Sik1 (Serine/threonine-protein kinase SIK1) in Mus musculus

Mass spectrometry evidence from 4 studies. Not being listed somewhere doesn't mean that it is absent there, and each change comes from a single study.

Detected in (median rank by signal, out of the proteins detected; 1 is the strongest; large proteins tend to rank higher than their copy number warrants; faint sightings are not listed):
embryonic stem cells  #3800 of 5600 (1 study)
NIH-3T3 cells  #4600 of 6800 (1 study)

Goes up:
6-AN/Cys@ZIF-8 (24 h) vs untreated — mouse Hepa1-6 hepatoma cells — 1.6-fold (n=4)

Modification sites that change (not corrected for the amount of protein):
S577 phosphorylation (Q60670): 450 mOsm/l medium vs 350 mOsm/l control, both at 37 °C — quiescent primary lung fibroblasts from mice, grown to confluence in culture — 1.4-fold higher (n=2)
S577 phosphorylation (Q60670): 32 °C vs 37 °C, both in 350 mOsm/l medium — quiescent primary lung fibroblasts from mice, grown to confluence in culture — 1.4-fold lower (n=2)